Macaca fascicularis DIXDC1 Dihydrolipoamide acetyltransferase component of pyruvate dehydrogenase complex

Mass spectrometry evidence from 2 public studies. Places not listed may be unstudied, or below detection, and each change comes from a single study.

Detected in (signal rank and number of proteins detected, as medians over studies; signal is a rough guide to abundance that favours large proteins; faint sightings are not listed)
* cerebral cortex [rank 370 of 5300 (1 study)]
* spinal cord [rank 520 of 5200 (1 study)]
* liver [rank 1100 of 4300 (1 study)]